CCDC124 (Coiled-coil domain containing 124) in Sus scrofa [F1S924]

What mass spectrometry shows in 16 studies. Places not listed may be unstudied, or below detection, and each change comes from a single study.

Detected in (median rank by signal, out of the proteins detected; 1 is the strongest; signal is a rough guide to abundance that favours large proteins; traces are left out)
- skeletal muscle	rank 200 of 780 (1 study)
- pancreas	rank 1100 of 6500 (2 studies, 920 to 1300)
- right ventricle	rank 1300 of 5000 (1 study)
- left ventricle	rank 1500 of 5000 (1 study)
- pancreatic ductal organoids	rank 2000 of 8300 (1 study)
- right atrium	rank 1700 of 5200 (1 study)
- left atrium	rank 1800 of 5200 (1 study)
- liver	rank 1900 of 5600 (1 study)
- lung	rank 1400 of 2800 (2 studies, 500 to 2400)
- skeletal muscle	rank 1800 of 3000 (1 study)
- anterior pituitary cells	rank 2700 of 6400 (1 study)
- longissimus dorsi muscle	rank 2600 of 5100 (1 study)
- endometrium	rank 2600 of 5100 (1 study)
- heart left ventricle	rank 2200 of 3500 (1 study)
- caudate nucleus	rank 3000 of 5100 (1 study)
- granulosa cells	rank 2800 of 4300 (1 study)
- pituitary gland	rank 3600 of 6400 (1 study)
- cerebral cortex	rank 3200 of 4600 (1 study)

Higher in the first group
- 6 months vs 0 months old, large-body Lijiang pigs — longissimus dorsi muscle of large-body Lijiang pigs — 2.7× (n=3)
- 6 months vs 0 months old, small-body Lijiang pigs — longissimus dorsi muscle of small-body Lijiang pigs — 3.2× (n=3)